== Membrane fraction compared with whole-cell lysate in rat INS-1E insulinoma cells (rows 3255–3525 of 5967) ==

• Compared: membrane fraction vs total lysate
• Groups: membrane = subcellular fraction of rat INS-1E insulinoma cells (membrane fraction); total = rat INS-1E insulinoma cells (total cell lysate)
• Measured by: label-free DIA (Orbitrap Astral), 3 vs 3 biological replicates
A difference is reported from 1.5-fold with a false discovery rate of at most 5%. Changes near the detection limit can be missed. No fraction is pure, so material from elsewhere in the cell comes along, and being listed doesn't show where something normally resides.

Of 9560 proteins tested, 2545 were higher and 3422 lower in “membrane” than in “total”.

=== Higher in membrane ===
• Sec61a2, SEC61 translocon subunit alpha 2  1.8-fold, 3/3 agree, q=4e-05
• Sgsm2, Small G protein signaling modulator 2  1.8-fold, 3/3 agree, q=0.0002
• Slc25a44, Solute carrier family 25 member 44  1.8-fold, 3/3 agree, q=0.003
• Erap1, Aminopeptidase  1.8-fold, 3/3 agree, q=0.0003
• Tmem175, Endosomal/lysosomal proton channel TMEM175  1.8-fold, 3/3 agree, q=0.006
• Mtarc2, Mitochondrial amidoxime reducing component 2  1.8-fold, 3/3 agree, q=0.0006
• Mrm1, rRNA methyltransferase 1, mitochondrial  1.8-fold, 3/3 agree, q=0.0005
• Lmbr1, Limb development membrane protein 1  1.8-fold, 3/3 agree, q=0.0008
• Twsg1, Twisted gastrulation BMP signaling modulator 1  1.8-fold, 3/3 agree, q=0.006
• Spin1, Spindlin-1-like  1.8-fold, 3/3 agree, q=0.0002
• Srsf11, Serine and arginine rich splicing factor 11  1.8-fold, 3/3 agree, q=7e-05
• Tmed7, Transmembrane emp24 domain-containing protein 7  1.8-fold, 3/3 agree, q=0.0006
• Lrrc8a, Volume-regulated anion channel subunit LRRC8A  1.8-fold, 3/3 agree, q=0.0006
• Nfil3, Nuclear factor interleukin-3-regulated protein  1.8-fold, 3/3 agree, q=0.006
• P3h3, procollagen-proline 3-dioxygenase  1.8-fold, 3/3 agree, q=0.03
• Sytl4, Synaptotagmin-like protein 4  1.8-fold, 3/3 agree, q=0.0004
• Isca1, Iron-sulfur cluster assembly 1 homolog, mitochondrial  1.8-fold, 3/3 agree, q=0.0006
• Kmt2b, Histone-lysine N-methyltransferase 2B  1.8-fold, 3/3 agree, q=4e-05
• Pomt2, Dolichyl-phosphate-mannose--protein mannosyltransferase  1.8-fold, 3/3 agree, q=8e-05
• Commd4, COMM domain containing 4  1.8-fold, 3/3 agree, q=0.0003
• Acsl1, Long-chain-fatty-acid--CoA ligase 1  1.8-fold, 3/3 agree, q=0.0002
• Zbtb22, Zinc finger and BTB domain-containing protein 22  1.8-fold, 3/3 agree, q=0.002
• Kdsr, 3-dehydrosphinganine reductase  1.8-fold, 3/3 agree, q=4e-05
• Derl3, Derlin  1.8-fold, 3/3 agree, q=0.0007
• Ndfip1, NEDD4 family-interacting protein 1  1.8-fold, 3/3 agree, q=0.002
• Paf1, RNA polymerase II-associated factor 1 homolog  1.8-fold, 3/3 agree, q=6e-05
• Rbm19, RNA binding motif protein 19  1.8-fold, 3/3 agree, q=5e-05
• Tmed10, Transmembrane emp24 domain-containing protein 10  1.8-fold, 3/3 agree, q=0.0005
• Nipal2, NIPA-like domain containing 2  1.8-fold, 3/3 agree, q=0.0006
• Atp8a1, Phospholipid-transporting ATPase  1.8-fold, 3/3 agree, q=0.0003
• Esrrg, Estrogen-related receptor gamma  1.8-fold, 3/3 agree, q=0.0003
• Smarcad1, SWI/SNF-related matrix-associated actin-dependent regulator of chromatin subfamily A containing DEAD/H box 1  1.8-fold, 3/3 agree, q=4e-05
• Meaf6, Chromatin modification-related protein MEAF6  1.8-fold, 3/3 agree, q=0.0003
• Tmed4, Transmembrane p24 trafficking protein 4  1.8-fold, 3/3 agree, q=0.0001
• Etfa, Electron transfer flavoprotein subunit alpha, mitochondrial  1.8-fold, 3/3 agree, q=7e-05
• Zfc3h1, Zinc finger, C3H1-type containing  1.8-fold, 3/3 agree, q=7e-05
• Entpd5, Ectonucleoside triphosphate diphosphohydrolase 5  1.8-fold, 3/3 agree, q=0.0005
• Thap11, THAP domain-containing protein 11  1.8-fold, 3/3 agree, q=9e-05
• Nr2f6, Nuclear receptor subfamily 2 group F member 6  1.8-fold, 3/3 agree, q=0.0002
• Ccdc149, Coiled-coil domain containing 149  1.8-fold, 3/3 agree, q=0.0004
• Hbegf, Proheparin-binding EGF-like growth factor  1.8-fold, 3/3 agree, q=0.02
• Abhd3, Phospholipase ABHD3  1.8-fold, 3/3 agree, q=0.001
• Dhrs7b, Dehydrogenase/reductase SDR family member 7B  1.8-fold, 3/3 agree, q=0.0001
• Kmt2e, Lysine methyltransferase 2E  1.8-fold, 3/3 agree, q=0.0009
• Gtf3c1, General transcription factor IIIC subunit 1  1.8-fold, 3/3 agree, q=5e-05
• Nptxr, Neuronal pentraxin receptor  1.8-fold, 3/3 agree, q=0.009
• Dhx40, Probable ATP-dependent RNA helicase DHX40  1.8-fold, 3/3 agree, q=7e-05
• Tspyl2, Testis-specific Y-encoded-like protein 2  1.8-fold, 3/3 agree, q=0.0001
• Phtf1, Protein PHTF1  1.8-fold, 3/3 agree, q=0.0003
• Irgm, Immunity-related GTPase family M protein  1.8-fold, 3/3 agree, q=0.0003
• Hexim2, HEXIM P-TEFb complex subunit 2  1.8-fold, 3/3 agree, q=0.001
• Sall1, Sal-like protein 1  1.8-fold, 3/3 agree, q=4e-05
• Tdrkh, Tudor and KH domain containing  1.8-fold, 3/3 agree, q=0.0006
• Oxnad1, Oxidoreductase NAD-binding domain-containing protein 1  1.8-fold, 3/3 agree, q=5e-05
• Emx1, Empty spiracles homeobox 1  1.8-fold, 2/2 agree, q=0.04
• Polr1b, DNA-directed RNA polymerase subunit beta  1.8-fold, 3/3 agree, q=0.0003
• Arcn1, Coatomer subunit delta  1.8-fold, 3/3 agree, q=6e-05
• Hsd17b10, 3-hydroxyacyl-CoA dehydrogenase type-2  1.8-fold, 3/3 agree, q=5e-05
• Ncbp2as2, NCBP2 antisense 2 (head to head)  1.8-fold, 3/3 agree, q=0.0009
• Tmem63a, Transmembrane protein 63a  1.8-fold, 3/3 agree, q=0.0002
• Ccnt2, Cyclin T2  1.8-fold, 3/3 agree, q=0.0006
• Kif2a, Kinesin-like protein  1.8-fold, 3/3 agree, q=6e-05
• Lrrn2, Leucine rich repeat neuronal 2  1.8-fold, 3/3 agree, q=0.003
• Mre11, Double-strand break repair protein  1.8-fold, 3/3 agree, q=5e-05
• Adgrb2, Adhesion G protein-coupled receptor B2  1.8-fold, 3/3 agree, q=0.0008
• Tmtc4, Protein O-mannosyl-transferase TMTC4  1.8-fold, 3/3 agree, q=0.0002
• Tmem167b, Protein kish  1.8-fold, 3/3 agree, q=0.0008
• Chchd7, Coiled-coil-helix-coiled-coil-helix domain-containing protein 7  1.8-fold, 3/3 agree, q=0.004
• Tmem214, Transmembrane protein 214  1.8-fold, 3/3 agree, q=7e-05
• Tgfb2, Transforming growth factor beta-2 proprotein  1.8-fold, 3/3 agree, q=0.003
• Elovl4, Elongation of very long chain fatty acids protein 4  1.8-fold, 3/3 agree, q=0.0006
• Smim12, Small integral membrane protein 12  1.8-fold, 3/3 agree, q=0.01
• Elovl2, Elongation of very long chain fatty acids protein 2  1.8-fold, 3/3 agree, q=0.001
• Wdr5b, WD repeat-containing protein 5B  1.8-fold, 3/3 agree, q=0.01
• Mrpl47, Large ribosomal subunit protein uL29m  1.8-fold, 3/3 agree, q=4e-05
• Cnpy2, Canopy FGF signaling regulator 2  1.8-fold, 3/3 agree, q=0.02
• Kif2c, Kinesin-like protein  1.8-fold, 3/3 agree, q=0.0005
• Aldh8a1, 2-aminomuconic semialdehyde dehydrogenase  1.8-fold, 3/3 agree, q=0.03
• Slc35g2, Solute carrier family 35 member G2  1.8-fold, 3/3 agree, q=0.0002
• Hcn1, Potassium/sodium hyperpolarization-activated cyclic nucleotide-gated channel 1  1.8-fold, 3/3 agree, q=0.0008
• Ubtf, Nucleolar transcription factor 1  1.8-fold, 3/3 agree, q=0.0002
• Tmem87a, Transmembrane protein 87A  1.8-fold, 3/3 agree, q=7e-05
• Romo1, Reactive oxygen species modulator 1  1.8-fold, 3/3 agree, q=0.0003
• Gtf2h4, General transcription factor IIH subunit 4  1.8-fold, 3/3 agree, q=0.0003
• Isy1, Pre-mRNA-splicing factor ISY1 homolog  1.8-fold, 3/3 agree, q=0.0002
• Zc3h7b, Zinc finger CCCH-type containing 7B  1.8-fold, 3/3 agree, q=0.0001
• Dmac2l, ATP synthase subunit s, mitochondrial  1.8-fold, 3/3 agree, q=0.005
• Vps35l, VPS35 endosomal protein-sorting factor-like  1.8-fold, 3/3 agree, q=0.0002
• Alg14, UDP-N-acetylglucosamine transferase subunit ALG14  1.8-fold, 3/3 agree, q=0.004
• Tpst2, Protein-tyrosine sulfotransferase  1.8-fold, 3/3 agree, q=0.002
• P2ry1, P2Y purinoceptor 1  1.8-fold, 3/3 agree, q=0.0009
• Zbtb18, Zinc finger and BTB domain-containing protein 18  1.8-fold, 3/3 agree, q=0.008
• Sco1, Synthesis of cytochrome C oxidase 1  1.8-fold, 3/3 agree, q=8e-05
• Sf3b2, Splicing factor 3b, subunit 2  1.8-fold, 3/3 agree, q=8e-05
• Pde8a, Phosphodiesterase  1.8-fold, 3/3 agree, q=0.002
• Atp5mk, ATP synthase F(0) complex subunit k, mitochondrial  1.8-fold, 3/3 agree, q=0.0005
• Tomm70, Mitochondrial import receptor subunit TOM70  1.8-fold, 3/3 agree, q=0.0005
• Pigx, GPI alpha-1,4-mannosyltransferase I, stabilizing subunit  1.8-fold, 3/3 agree, q=8e-05
• Kansl3, KAT8 regulatory NSL complex subunit 3  1.8-fold, 3/3 agree, q=8e-05
• Mbip, MAP3K12 binding inhibitory protein 1  1.8-fold, 3/3 agree, q=0.001
• Mks1, MKS transition zone complex subunit 1  1.8-fold, 3/3 agree, q=0.0008
• Srp72, Signal recognition particle subunit SRP72  1.8-fold, 3/3 agree, q=0.0003
• Rsl1d1, Ribosomal L1 domain-containing protein 1  1.8-fold, 3/3 agree, q=0.0009
• Glp1r, Glucagon-like peptide 1 receptor  1.8-fold, 3/3 agree, q=0.0004
• Fam20b, FAM20B, glycosaminoglycan xylosylkinase  1.8-fold, 3/3 agree, q=0.0004
• Arl13b, ADP-ribosylation factor like GTPase 13B  1.8-fold, 3/3 agree, q=0.0008
• Ythdf3, YTH domain-containing family protein  1.8-fold, 3/3 agree, q=0.003
• Insig1, Insulin-induced gene 1 protein  1.8-fold, 3/3 agree, q=0.02
• Rcc1l, RCC1-like G exchanging factor-like protein  1.8-fold, 3/3 agree, q=0.0003
• Ufsp2, Ufm1-specific protease 2  1.8-fold, 3/3 agree, q=0.0001
• Ethe1, Persulfide dioxygenase ETHE1, mitochondrial  1.8-fold, 3/3 agree, q=0.003
• Golt1b, Golgi transport 1B  1.8-fold, 3/3 agree, q=0.0006
• Etfrf1, Electron transfer flavoprotein regulatory factor 1  1.8-fold, 3/3 agree, q=0.001
• Ung, Uracil-DNA glycosylase  1.8-fold, 3/3 agree, q=0.0006
• Cdhr1, Cadherin-related family member 1  1.8-fold, 2/2 agree, q=0.02
• Slc2a8, Solute carrier family 2, facilitated glucose transporter member 8  1.8-fold, 3/3 agree, q=0.0009
• Yeats4, YEATS domain-containing protein 4  1.8-fold, 3/3 agree, q=3e-05
• Kxd1, KxDL motif-containing protein 1  1.8-fold, 3/3 agree, q=0.006
• Fdft1, Squalene synthase  1.8-fold, 3/3 agree, q=0.0004
• Coa7, Cytochrome c oxidase assembly factor 7  1.8-fold, 3/3 agree, q=0.006
• Igf2, Insulin-like growth factor 2  1.8-fold, 3/3 agree, q=0.0008
• Shmt2, Serine hydroxymethyltransferase  1.8-fold, 3/3 agree, q=0.0001
• Uhrf2, E3 ubiquitin-protein ligase UHRF  1.8-fold, 3/3 agree, q=5e-05
• Cyp4f17, Cytochrome P450, family 4, subfamily f, polypeptide 39  1.8-fold, 3/3 agree, q=0.0002
• Cs, Citrate synthase  1.8-fold, 3/3 agree, q=0.0008
• Slc35d3, Solute carrier family 35, member D3  1.8-fold, 3/3 agree, q=0.0007
• Stx18, Syntaxin-18  1.8-fold, 3/3 agree, q=0.0002
• Stk11ip, Serine/threonine-protein kinase 11-interacting protein  1.8-fold, 3/3 agree, q=0.002
• Ascc3, Activating signal cointegrator 1 complex subunit 3  1.8-fold, 3/3 agree, q=5e-05
• Gna11, Guanine nucleotide-binding protein subunit alpha  1.8-fold, 3/3 agree, q=7e-05
• Gprin3, GPRIN family member 3  1.8-fold, 3/3 agree, q=5e-05
• Lmbrd2, LMBR1 domain containing 2  1.8-fold, 3/3 agree, q=0.0004
• Cyp4f1, Cytochrome P450 4F1  1.8-fold, 3/3 agree, q=0.004
• Pex12, Peroxisome assembly protein 12  1.8-fold, 3/3 agree, q=0.0006
• Htatip2, Protein HTATIP2  1.8-fold, 3/3 agree, q=0.0002
• Irf2, Interferon regulatory factor 2  1.8-fold, 3/3 agree, q=0.0003

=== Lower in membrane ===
• Kif21a, Kinesin family member 21A  4.4-fold, 3/3 agree, q=4e-06
• Rpap1, RNA polymerase II-associated protein 1  4.3-fold, 3/3 agree, q=0.0001
• Ddx54, RNA helicase  4.3-fold, 3/3 agree, q=5e-06
• Ttc33, Tetratricopeptide repeat domain 33  4.3-fold, 3/3 agree, q=2e-05
• Bcl2l2, Bcl-2-like protein 2  4.3-fold, 3/3 agree, q=0.001
• Mcm5, DNA replication licensing factor MCM5  4.3-fold, 3/3 agree, q=6e-07
• Rpgr, X-linked retinitis pigmentosa GTPase regulator  4.3-fold, 3/3 agree, q=0.0002
• Dnajb4, DnaJ heat shock protein family (Hsp40) member B4  4.3-fold, 3/3 agree, q=4e-06
• Arnt, Aryl hydrocarbon receptor nuclear translocator  4.3-fold, 3/3 agree, q=0.0005
• Hmgb2, High mobility group protein B2  4.3-fold, 3/3 agree, q=7e-05
• Mtf1, Metal-regulatory transcription factor 1  4.3-fold, 3/3 agree, q=0.002
• Aak1, AP2-associated protein kinase 1  4.3-fold, 3/3 agree, q=5e-07
• Reps2, RALBP1 associated Eps domain containing 2  4.3-fold, 3/3 agree, q=2e-06
• Sec16a, Protein transport protein sec16  4.3-fold, 3/3 agree, q=2e-05
• Mnx1, Motor neuron and pancreas homeobox 1  4.3-fold, 3/3 agree, q=5e-06
• Brpf1, Bromodomain and PHD finger containing, 1  4.3-fold, 3/3 agree, q=3e-05
• Sh3bgrl2, SH3 domain-binding glutamic acid-rich-like protein  4.3-fold, 3/3 agree, q=0.0008
• U2surp, U2 snRNP-associated SURP motif-containing protein  4.3-fold, 3/3 agree, q=2e-06
• Bag6, Large proline-rich protein BAG6  4.3-fold, 3/3 agree, q=6e-05
• Hps4, HPS4, biogenesis of lysosomal organelles complex 3 subunit 2  4.3-fold, 3/3 agree, q=8e-05
• Sec23b, Protein transport protein SEC23  4.3-fold, 3/3 agree, q=4e-06
• Chml, Rab proteins geranylgeranyltransferase component A  4.3-fold, 2/2 agree, q=0.01
• Pold2, DNA polymerase delta subunit 2  4.3-fold, 3/3 agree, q=7e-06
• Apba1, Amyloid-beta A4 precursor protein-binding family A member 1  4.3-fold, 3/3 agree, q=7e-06
• Atat1, Alpha-tubulin N-acetyltransferase 1  4.3-fold, 3/3 agree, q=3e-05
• Zfp330, Zinc finger protein 330  4.3-fold, 3/3 agree, q=8e-06
• Cdk1, Cyclin-dependent kinase 1  4.2-fold, 3/3 agree, q=2e-06
• Rnf187, E3 ubiquitin-protein ligase RNF187  4.2-fold, 2/2 agree, q=0.0002
• Inppl1, Phosphatidylinositol 3,4,5-trisphosphate 5-phosphatase 2  4.2-fold, 3/3 agree, q=9e-07
• Eef1e1, Eukaryotic translation elongation factor 1 epsilon 1  4.2-fold, 3/3 agree, q=2e-06
• Steep1, STING ER exit protein  4.2-fold, 3/3 agree, q=2e-05
• Ppip5k2, Inositol hexakisphosphate and diphosphoinositol-pentakisphosphate kinase  4.2-fold, 3/3 agree, q=7e-07
• Tulp4, Tubby-related protein 4  4.2-fold, 3/3 agree, q=0.0001
• N4bp2l2, NEDD4-binding protein 2-like 2  4.2-fold, 3/3 agree, q=1e-05
• Cblb, E3 ubiquitin-protein ligase CBL  4.2-fold, 3/3 agree, q=0.0002
• Srsf1, Serine/arginine-rich splicing factor 1  4.2-fold, 3/3 agree, q=3e-06
• Ppp2r1a, Protein phosphatase 2 scaffold subunit A alpha  4.2-fold, 3/3 agree, q=1e-05
• Ranbp2, E3 SUMO-protein ligase RanBP2  4.2-fold, 3/3 agree, q=4e-05
• Myl6, Myosin light polypeptide 6  4.2-fold, 3/3 agree, q=0.0002
• Capns1, Calpain small subunit 1  4.2-fold, 3/3 agree, q=0.0002
• Hgh1, Protein HGH1 homolog  4.2-fold, 3/3 agree, q=8e-05
• Ada, Adenosine deaminase  4.2-fold, 2/2 agree, q=0.02
• Prkd2, Serine/threonine-protein kinase D2  4.2-fold, 3/3 agree, q=7e-05
• Papola, Poly(A) polymerase  4.2-fold, 3/3 agree, q=7e-07
• Chfr, E3 ubiquitin-protein ligase CHFR  4.2-fold, 3/3 agree, q=0.0001
• Prkaa2, 5'-AMP-activated protein kinase catalytic subunit alpha-2  4.1-fold, 3/3 agree, q=8e-06
• Phlpp2, PH domain leucine-rich repeat-containing protein phosphatase 2  4.1-fold, 3/3 agree, q=3e-06
• Prkce, Protein kinase C  4.1-fold, 3/3 agree, q=0.001
• Ltv1, Protein LTV1 homolog  4.1-fold, 3/3 agree, q=1e-05
• Haus7, HAUS augmin-like complex, subunit 7  4.1-fold, 3/3 agree, q=0.0007
• Cryz, Quinone oxidoreductase  4.1-fold, 3/3 agree, q=2e-06
• Rbm12b, RNA binding motif protein 12B  4.1-fold, 3/3 agree, q=1e-05
• Plcl2, Phosphoinositide phospholipase C  4.1-fold, 3/3 agree, q=3e-06
• Drap1, Dr1-associated corepressor  4.1-fold, 3/3 agree, q=7e-06
• Appbp2, Amyloid protein-binding protein 2  4.1-fold, 3/3 agree, q=0.0004
• Nol6, Nucleolar protein 6  4.1-fold, 3/3 agree, q=5e-07
• Tubb4a, Tubulin beta chain  4.1-fold, 3/3 agree, q=2e-06
• Rpl36l5, 60S ribosomal protein L36  4.1-fold, 3/3 agree, q=0.01
• Leng9, Leukocyte receptor cluster member 9  4.1-fold, 3/3 agree, q=9e-06
• Ptms, Parathymosin  4.1-fold, 3/3 agree, q=0.01
• Yars1, Tyrosine--tRNA ligase  4.1-fold, 3/3 agree, q=5e-07
• Mlst8, Target of rapamycin complex subunit LST8  4.1-fold, 3/3 agree, q=2e-06
• Mapk4, Mitogen-activated protein kinase 4  4.1-fold, 2/2 agree, q=7e-05
• Pcna, Proliferating cell nuclear antigen  4.1-fold, 3/3 agree, q=4e-06
• Pip4k2c, Phosphatidylinositol 5-phosphate 4-kinase type-2 gamma  4.1-fold, 3/3 agree, q=2e-06
• Dnaja4, DnaJ (Hsp40) homolog, subfamily A, member 4  4.1-fold, 3/3 agree, q=1e-06
• Naa15, N(alpha)-acetyltransferase 15, NatA auxiliary subunit  4.1-fold, 3/3 agree, q=3e-05
• Dtx3, E3 ubiquitin-protein ligase  4.1-fold, 3/3 agree, q=3e-06
• Snx12, Sorting nexin 12  4.1-fold, 3/3 agree, q=1e-05
• Nmi, N-myc (and STAT) interactor  4.1-fold, 3/3 agree, q=3e-05
• Lima1, LIM domain and actin-binding protein 1  4-fold, 3/3 agree, q=6e-07
• Flcn, Folliculin  4-fold, 3/3 agree, q=8e-06
• Elp5, Elongator complex protein 5  4-fold, 3/3 agree, q=2e-06
• Mettl18, Histidine protein methyltransferase 1 homolog  4-fold, 3/3 agree, q=5e-06
• Lig1, DNA ligase  4-fold, 3/3 agree, q=1e-06
• Ddx19a, RNA helicase  4-fold, 3/3 agree, q=7e-07
• Rbm8a, RNA-binding protein 8A  4-fold, 3/3 agree, q=1e-05
• Hagh, Hydroxyacylglutathione hydrolase, mitochondrial  4-fold, 3/3 agree, q=7e-07
• Actr1b, Actin related protein 1B  4-fold, 3/3 agree, q=1e-05
• Mlxipl, MLX interacting protein-like  4-fold, 3/3 agree, q=5e-07
• Dus2, tRNA-dihydrouridine(20) synthase  4-fold, 3/3 agree, q=5e-05
• Ube4b, Ubiquitin conjugation factor E4  4-fold, 3/3 agree, q=3e-06
• Vps50, Syndetin  4-fold, 3/3 agree, q=1e-06
• Tpr, Nucleoprotein TPR  4-fold, 3/3 agree, q=3e-06
• Ctif, Cap binding complex dependent translation initiation factor  4-fold, 3/3 agree, q=3e-05
• Sh3gl3, Endophilin-A3  4-fold, 3/3 agree, q=2e-05
• Micall1, MICAL-like protein 1  4-fold, 3/3 agree, q=0.01
• Eif4a1, RNA helicase  4-fold, 3/3 agree, q=3e-06
• Hdhd2, Haloacid dehalogenase-like hydrolase domain-containing protein 2  4-fold, 3/3 agree, q=3e-05
• Plcb3, 1-phosphatidylinositol 4,5-bisphosphate phosphodiesterase  4-fold, 3/3 agree, q=6e-06
• Pdcl, Phosducin-like protein  4-fold, 3/3 agree, q=7e-06
• Repin1, DNA-binding protein REPIN1  4-fold, 3/3 agree, q=4e-06
• Bloc1s5, Biogenesis of lysosome-related organelles complex 1 subunit 5  4-fold, 3/3 agree, q=2e-05
• Ddb1, Damage-specific DNA binding protein 1  4-fold, 3/3 agree, q=1e-05
• Wwc3, WWC family member 3  4-fold, 3/3 agree, q=0.0007
• Dlgap5, DLG associated protein 5  4-fold, 3/3 agree, q=0.0002
• Gmpr, GMP reductase  4-fold, 3/3 agree, q=0.006
• Pphln1, Periphilin 1  4-fold, 2/2 agree, q=5e-05
• Msn, Moesin  4-fold, 3/3 agree, q=1e-05
• Tpm3, Tropomyosin alpha-3 chain  4-fold, 3/3 agree, q=9e-05
• Dok1, Docking protein 1  4-fold, 3/3 agree, q=1e-05
• Chek1, Serine/threonine-protein kinase Chk1  3.9-fold, 3/3 agree, q=4e-05
• Dcaf11, DDB1- and CUL4-associated factor 11  3.9-fold, 3/3 agree, q=4e-06
• Htt, Huntingtin  3.9-fold, 3/3 agree, q=2e-06
• Tln2, Talin 2  3.9-fold, 3/3 agree, q=6e-07
• Rwdd4, RWD domain-containing protein 4  3.9-fold, 3/3 agree, q=7e-06
• Fnip1, Folliculin interacting protein 1  3.9-fold, 3/3 agree, q=0.001
• Gpatch11, G patch domain-containing protein 11  3.9-fold, 3/3 agree, q=4e-06
• Rrp7a, Ribosomal RNA-processing protein 7 homolog A  3.9-fold, 3/3 agree, q=4e-06
• Tbc1d22a, TBC1 domain family, member 22a  3.9-fold, 3/3 agree, q=2e-05
• Arf5, ADP-ribosylation factor 5  3.9-fold, 3/3 agree, q=2e-06
• Vcp, Transitional endoplasmic reticulum ATPase  3.9-fold, 3/3 agree, q=7e-05
• Dctn5, Dynactin subunit 5  3.9-fold, 3/3 agree, q=1e-05
• Mapre1, Microtubule-associated protein RP/EB family member 1  3.9-fold, 3/3 agree, q=2e-06
• Paxbp1, PAX3 and PAX7 binding protein 1  3.9-fold, 3/3 agree, q=1e-05
• Kpnb1, Importin subunit beta-1  3.9-fold, 3/3 agree, q=7e-06
• Dync1i2, Cytoplasmic dynein 1 intermediate chain 2  3.9-fold, 3/3 agree, q=5e-06
• Rapgef6, Rap guanine nucleotide exchange factor 6  3.9-fold, 3/3 agree, q=0.002
• Tpm4, Tropomyosin alpha-4 chain  3.9-fold, 3/3 agree, q=0.0002
• Grb14, Growth factor receptor bound protein 14  3.9-fold, 3/3 agree, q=0.0002
• Bub1, Mitotic checkpoint serine/threonine-protein kinase BUB1  3.9-fold, 2/2 agree, q=0.0006
• Dnajc6, Auxilin  3.9-fold, 3/3 agree, q=7e-07
• Mad1l1, Mitotic arrest deficient 1 like 1  3.9-fold, 3/3 agree, q=3e-06
• Nob1, RNA-binding protein NOB1  3.9-fold, 3/3 agree, q=8e-06
• Haus4, HAUS augmin-like complex, subunit 4  3.9-fold, 3/3 agree, q=0.0001
• Eprs1, Bifunctional glutamate/proline--tRNA ligase  3.9-fold, 3/3 agree, q=7e-07
• Rbm17, Splicing factor 45  3.9-fold, 3/3 agree, q=4e-06
• Brap, BRCA1-associated protein  3.9-fold, 3/3 agree, q=1e-06
• Eif6, Eukaryotic translation initiation factor 6  3.9-fold, 3/3 agree, q=0.0003
• Iars1, Isoleucine--tRNA ligase, cytoplasmic  3.9-fold, 3/3 agree, q=1e-06
• Prmt9, Protein arginine methyltransferase 9  3.9-fold, 3/3 agree, q=2e-05
• Kank1, KN motif and ankyrin repeat domains 1  3.9-fold, 3/3 agree, q=5e-05
• Elp2, Elongator complex protein 2  3.9-fold, 3/3 agree, q=1e-06
• Tubb1, Tubulin beta chain  3.8-fold, 2/2 agree, q=0.004
• LOC134484029, PWWP domain containing 4  3.8-fold, 3/3 agree, q=0.0004